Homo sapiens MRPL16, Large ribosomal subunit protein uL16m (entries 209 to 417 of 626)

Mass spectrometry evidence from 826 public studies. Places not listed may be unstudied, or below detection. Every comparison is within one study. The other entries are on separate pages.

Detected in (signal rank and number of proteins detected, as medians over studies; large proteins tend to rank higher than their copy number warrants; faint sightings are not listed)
• kidney  rank 2600 of 6400 (1 study)
• QH cells  rank 1900 of 3500 (1 study)
• NIH:OVCAR-3 cells  rank 2300 of 4900 (1 study)
• SUM159PT cells  rank 2500 of 6000 (4 studies, 1700 to 3600)
• OECM-1 cells  rank 2700 of 6700 (1 study)
• colon cancer cells  rank 2600 of 6100 (1 study)
• adrenal gland  rank 2800 of 6900 (2 studies, 2000 to 3500)
• iPSC-derived neurons  rank 2800 of 6900 (5 studies, 2100 to 3500)
• SK-N-SH cells  rank 1900 of 3300 (1 study)
• ERα-CALUX cells  rank 2300 of 4700 (1 study)
• OE33 cells  rank 2000 of 3700 (1 study)
• MM.1S cells  rank 2500 of 5600 (8 studies, middle half 2200 to 3100)
• A549 cells  rank 2700 of 6300 (26 studies, middle half 2000 to 3400)
• HFF-1 cells (Homo sapiens with Human betaherpesvirus 5)  rank 2400 of 5100 (1 study)
• A549-ACE2 cells (Homo sapiens with Severe acute respiratory syndrome coronavirus 2)  rank 2500 of 5400 (2 studies, 2400 to 2600)
• IGROV1 cells  rank 2400 of 5200 (1 study)
• left ventricle  rank 2500 of 5600 (4 studies, 2300 to 3700)
• NBL-S cells  rank 2100 of 3900 (1 study)
• Flp-In 293 cells  rank 3000 of 7700 (1 study)
• MUTZ-3 cells  rank 2200 of 4200 (1 study)
• tumor  rank 2700 of 6200 (1 study)
• NCH82 cells  rank 1700 of 2600 (1 study)
• TIG-3 cells  rank 2800 of 6700 (1 study)
• iPSC-derived cortical neurons  rank 2300 of 4600 (1 study)
• right atrium  rank 2500 of 5200 (2 studies, 2400 to 2500)
• naive pluripotent stem cells  rank 2200 of 4300 (1 study)
• SD-1 cells  rank 2600 of 5700 (1 study)
• bile duct  rank 2300 of 4600 (1 study)
• diffuse intrinsic pontine glioma cells  rank 1700 of 2600 (1 study)
• SK-OV-3 cells  rank 2400 of 4800 (3 studies, 2200 to 2700)
• iPSC-derived cardiac cells  rank 2800 of 6800 (1 study)
• HPAF-II cells  rank 2400 of 4900 (1 study)
• KMS-34 cells  rank 2300 of 4700 (1 study)
• Ramos cells  rank 2600 of 5500 (4 studies, 1800 to 3400)
• intracellular in epithelial cells (Pseudomonas aeruginosa with Homo sapiens)  rank 2200 of 4200 (1 study)
• telencephalic organoids  rank 2700 of 5900 (1 study)
• neural progenitor cells  rank 3000 of 7300 (3 studies, 1400 to 3300)
• dermal fibroblasts  rank 2700 of 5900 (5 studies, 1200 to 4300)
• colorectal cancer organoids  rank 2800 of 6300 (2 studies, 2300 to 3300)
• tumor pericytes  rank 2600 of 5600 (1 study)
• A-498 cells  rank 3000 of 7400 (1 study)
• CaOV3 cells  rank 2500 of 5000 (1 study)
• OCI-AML3 cells  rank 2200 of 4100 (3 studies, 1600 to 3400)
• hepatocytes  rank 2500 of 5200 (1 study)
• HFF-1 cells  rank 2600 of 5400 (3 studies, 1600 to 3700)
• A549-ACE2 cells (Homo sapiens with Severe acute respiratory syndrome-related coronavirus)  rank 2700 of 5700 (1 study)
• A549-ACE2 cells  rank 2600 of 5400 (2 studies, 2500 to 2700)
• KURAMOCHI cells  rank 2500 of 5100 (1 study)
• jejunal mucosa  rank 2800 of 6400 (1 study)
• HAP1 cells  rank 3000 of 7100 (10 studies, middle half 2300 to 3900)
• luminal progenitor cells  rank 2700 of 5800 (1 study)
• AML blasts  rank 2700 of 5800 (2 studies, 2300 to 3100)
• Huh7 cells (Homo sapiens with Severe acute respiratory syndrome coronavirus 2)  rank 2700 of 5900 (2 studies, 2700 to 2800)
• NCI-H838 cells  rank 2000 of 3100 (1 study)
• RPMI-8226 cells  rank 2500 of 4900 (3 studies, 1000 to 3100)
• SK-N-SH cells (Homo sapiens with Japanese encephalitis virus)  rank 2000 of 3200 (1 study)
• K562 cells  rank 2800 of 6200 (17 studies, middle half 2200 to 3400)
• glioblastoma cells  rank 3300 of 8700 (2 studies, 3000 to 3600)
• PC-3 and PC-3M cells  rank 1800 of 2600 (1 study)
• ES-2 cells  rank 2500 of 4800 (1 study)
• glioblastoma primary cells  rank 2000 of 3200 (1 study)
• HepAD38 cells  rank 2400 of 4400 (1 study)
• A375 cells  rank 2800 of 6000 (12 studies, middle half 1700 to 3500)
• MOLM-13 cells  rank 2800 of 5800 (3 studies, 1200 to 3900)
• HPNE cells  rank 2500 of 4900 (1 study)
• JJN-3 cells  rank 3300 of 8400 (1 study)
• monocyte-derived macrophages  rank 2900 of 6200 (2 studies, 2600 to 3100)
• heart  rank 2400 of 4200 (1 study)
• A549 cells (Homo sapiens with Severe acute respiratory syndrome coronavirus 2)  rank 2400 of 4500 (3 studies, 1700 to 3300)
• pancreatic cancer cell lines  rank 2200 of 3500 (1 study)
• iPSC-derived myoblasts  rank 2800 of 5700 (1 study)
• 2102Ep cells  rank 2100 of 3200 (1 study)
• Capan-2 cells  rank 2600 of 4900 (1 study)
• MDA-MB-231 cells  rank 2700 of 5400 (22 studies, middle half 1900 to 3000)
• THP-1 cells (Homo sapiens with Mycobacterium marinum)  rank 2000 of 3100 (1 study)
• A549 cells (Homo sapiens with Simian adenovirus Y25 with Severe acute respiratory syndrome coronavirus 2)  rank 2900 of 6400 (1 study)
• VCaP cells  rank 2900 of 6300 (2 studies, 2500 to 3300)
• iPSC-derived cardioids  rank 2500 of 4600 (1 study)
• trophectoderm stem cells  rank 2000 of 3000 (1 study)
• OCI-AML2 cells  rank 2700 of 5200 (2 studies, 1600 to 3800)
• left atrium  rank 2700 of 5300 (1 study)
• AsPC-1 cells  rank 2700 of 5300 (2 studies, 2500 to 2900)
• KG-1a cells  rank 2900 of 6000 (1 study)
• SK-N-SH cells (Homo sapiens with West Nile virus)  rank 2100 of 3200 (1 study)
• bone marrow plasma cells  rank 2600 of 4900 (2 studies, 1700 to 3500)
• OPM-2 cells  rank 3400 of 8100 (1 study)
• SaOS-2 cells  rank 3100 of 7000 (1 study)
• THP-1 macrophages  rank 2800 of 5500 (6 studies, 2200 to 3300)
• giant cell tumor of bone cells  rank 3200 of 7000 (1 study)
• MDA-MB-468 cells  rank 2800 of 5400 (4 studies, 2000 to 4200)
• DLD-1 cells  rank 2600 of 4600 (7 studies, 2000 to 3100)
• myotubes  rank 2600 of 4800 (1 study)
• HUVEC-CS cells  rank 2900 of 5900 (1 study)
• SQ20B cells  rank 2100 of 3200 (1 study)
• placenta barrier model  rank 3200 of 7000 (1 study)
• Ishikawa cells  rank 2800 of 5400 (2 studies, 2400 to 3100)
• HCT-15 cells  rank 2900 of 5900 (2 studies, 2700 to 3100)
• pericytes  rank 3100 of 6500 (1 study)
• THP-1 cells (Homo sapiens with Semliki Forest virus)  rank 2700 of 4900 (1 study)
• colon organoids  rank 2800 of 5400 (2 studies, 1600 to 4000)
• OMM2.3 cells  rank 2200 of 3300 (1 study)
• SW48 cells  rank 2200 of 3400 (1 study)
• SEM cells  rank 3500 of 8100 (1 study)
• WM239A cells  rank 3300 of 7200 (1 study)
• 451Lu cells  rank 2400 of 4000 (1 study)
• SCC13 cells  rank 2500 of 4400 (1 study)
• astrocytes  rank 2700 of 4800 (2 studies, 2200 to 3100)
• kidney tubulointerstitium  rank 3200 of 6800 (1 study)
• OE19 cells  rank 2200 of 3200 (1 study)
• Caki-1 cells  rank 2300 of 3400 (1 study)
• UM-UC-3 cells  rank 2500 of 4100 (2 studies, 2000 to 3000)
• brain  rank 3100 of 6300 (1 study)
• iPSC-derived microglia  rank 3200 of 6700 (2 studies, 2500 to 3900)
• A549 cells (Homo sapiens with Human adenovirus C serotype 5)  rank 2900 of 5600 (1 study)
• RKO cells  rank 2800 of 5200 (5 studies, 1900 to 4600)
• peripheral blood mononuclear cells  rank 3200 of 6600 (1 study)
• LM3 cells  rank 2900 of 5300 (1 study)
• CD8+ CAR-T cells  rank 3100 of 6400 (1 study)
• BT-20 cells  rank 3100 of 6000 (2 studies, 2100 to 4000)
• colorectal adenoma  rank 3100 of 6300 (2 studies, 2600 to 3600)
• AC16 cells (Homo sapiens with Severe acute respiratory syndrome coronavirus 2)  rank 2600 of 4400 (1 study)
• osteosarcoma cells  rank 3300 of 7100 (1 study)
• JeKo-1 cells  rank 2900 of 5500 (1 study)
• HFFF-TERT fibroblasts (Homo sapiens with human cytomegalovirus)  rank 3000 of 5800 (1 study)
• T24 cells  rank 3500 of 7700 (2 studies, 3100 to 3900)
• KM12L4a cells  rank 3000 of 5600 (1 study)
• NB4 cells  rank 2800 of 4900 (2 studies, 2400 to 3100)
• LS174T cells  rank 2700 of 4700 (2 studies, 1700 to 3800)
• QBI-293 cells  rank 3300 of 7000 (1 study)
• U251 cells  rank 3200 of 6600 (2 studies, 2800 to 3700)
• BJ-5ta cells  rank 3200 of 6400 (1 study)
• GSC456 glioblastoma stem cells  rank 3300 of 7000 (1 study)
• peripheral blood leukemia cells  rank 3000 of 5600 (3 studies, 2900 to 3200)
• CD34+ bone marrow cells  rank 2600 of 4100 (1 study)
• pluripotent stem cells  rank 3000 of 5600 (1 study)
• OVCAR-8 cells  rank 3200 of 6300 (2 studies, 3100 to 3300)
• skin fibroblasts  rank 2900 of 5000 (4 studies, 2300 to 4000)
• bronchial epithelial cells  rank 2700 of 4600 (2 studies, 2000 to 3400)
• cardiac microtissue  rank 2300 of 3300 (1 study)
• NLF cells  rank 2400 of 3600 (1 study)
• PLB-985 cells  rank 3100 of 5900 (1 study)
• pelvis  rank 3000 of 5400 (1 study)
• fibroblasts  rank 3400 of 7000 (4 studies, 2400 to 4300)
• umbilical vein endothelial cells  rank 3100 of 5900 (3 studies, 2600 to 3300)
• oral squamous cell carcinoma  rank 2700 of 4600 (1 study)
• HMEC-1 cells  rank 2300 of 3300 (1 study)
• pelvis bone marrow  rank 3000 of 5500 (1 study)
• 143B cells  rank 2700 of 4500 (1 study)
• SW1990 cells  rank 3400 of 7000 (1 study)
• lung  rank 3800 of 8800 (3 studies, 3300 to 5900)
• patient-derived tumoroids  rank 3300 of 6600 (1 study)
• SET-2 cells  rank 3200 of 5900 (1 study)
• granulosa cells  rank 2800 of 4600 (1 study)
• hTERT RPE-1 cells  rank 3600 of 7800 (2 studies, 3200 to 4000)
• intestinal organoid monolayers (Homo sapiens with microbial community)  rank 3300 of 6300 (1 study)
• ML-2 cells  rank 3100 of 5800 (1 study)
• H4 cells  rank 3000 of 5100 (1 study)
• CCRF-CEM cells  rank 2500 of 3600 (1 study)
• dermal lymphatic endothelial cells  rank 2800 of 4600 (1 study)
• SK-HEP-1 cells  rank 2500 of 3600 (1 study)
• BT40 cells  rank 2800 of 4600 (1 study)
• T cells  rank 2900 of 4800 (2 studies, 2200 to 3500)
• kidney organoids  rank 2700 of 4200 (1 study)
• enteroids  rank 3300 of 6300 (1 study)
• NCI-H2030 cells  rank 3100 of 5600 (2 studies, 1900 to 4300)
• iPSC-derived midbrain dopaminergic neurons  rank 3400 of 6800 (2 studies, 2800 to 4100)
• astrocytes (Homo sapiens with Human immunodeficiency virus 1 with Severe acute respiratory syndrome coronavirus 2)  rank 3100 of 5600 (1 study)
• ME-1 cells  rank 3200 of 5800 (1 study)
• ovarian tumor  rank 3600 of 7300 (3 studies, 3400 to 4200)
• skeletal muscle  rank 2800 of 4400 (2 studies, 2500 to 3100)
• liver spheroids  rank 3200 of 5900 (1 study)
• nasal epithelium ALI culture  rank 2800 of 4300 (1 study)
• hESC-derived organoids  rank 3600 of 7200 (1 study)
• lymphoma cell lines  rank 4000 of 9100 (1 study)
• MM6 cells  rank 3300 of 5900 (1 study)
• nasal epithelium ALI culture (Homo sapiens with Severe acute respiratory syndrome coronavirus 2)  rank 2800 of 4300 (1 study)
• bone marrow mesenchymal stromal cells  rank 3200 of 5800 (1 study)
• KG-1 cells  rank 3300 of 6000 (1 study)
• astrocytes (Homo sapiens with Severe acute respiratory syndrome coronavirus 2)  rank 3200 of 5600 (1 study)
• HEL92.1.7 cells  rank 3300 of 5800 (1 study)
• double-positive cells  rank 3200 of 5800 (1 study)
• soleus muscle  rank 2900 of 4700 (2 studies, 2000 to 3900)
• neural stem cells  rank 3900 of 8400 (2 studies, 3700 to 4100)
• Panc-1 cells  rank 3500 of 6600 (5 studies, 2700 to 4300)
• osteoblasts  rank 3600 of 7100 (1 study)
• iPSC-derived cardiomyocyte differentiation culture  rank 2800 of 4400 (1 study)
• neurons  rank 3300 of 5800 (1 study)
• T-ALL cells  rank 3700 of 7500 (1 study)
• A1847 cells  rank 2900 of 4400 (1 study)
• peripheral blood AML blasts  rank 3200 of 5500 (1 study)
• COR-L24 cells  rank 4000 of 8500 (1 study)
• liver metastasis  rank 3600 of 7000 (1 study)
• MOLT-4 cells  rank 3200 of 5600 (2 studies, 3000 to 3500)
• synovial fibroblasts  rank 3400 of 6000 (1 study)
• cortical organoids  rank 3400 of 6100 (1 study)
• OCI-AML5 cells  rank 3400 of 5900 (1 study)
• colon  rank 2900 of 4400 (3 studies, 2100 to 2900)
• cerebral organoids  rank 3600 of 6800 (5 studies, 1700 to 4100)
• melanoma  rank 3400 of 6100 (2 studies, 2800 to 4000)
• EGI-1 cells  rank 3300 of 5800 (1 study)
• pericytes (Homo sapiens with Severe acute respiratory syndrome coronavirus 2)  rank 3500 of 6500 (1 study)
• coronary artery endothelial cells  rank 3000 of 4800 (2 studies, 2900 to 3100)
• BT-549 cells  rank 3800 of 7200 (2 studies, 3200 to 4300)
• anterior lens capsule  rank 3300 of 5500 (1 study)
• acute myeloid leukemia cells  rank 2900 of 4300 (1 study)
• brain microvascular endothelial cells  rank 3300 of 5300 (3 studies, 3000 to 5000)
• HK-2 cells (Homo sapiens with Severe acute respiratory syndrome coronavirus 2)  rank 2900 of 4300 (1 study)
• limbal epithelial stem cells  rank 2900 of 4100 (1 study)
• Hs 578T cells  rank 3400 of 5800 (1 study)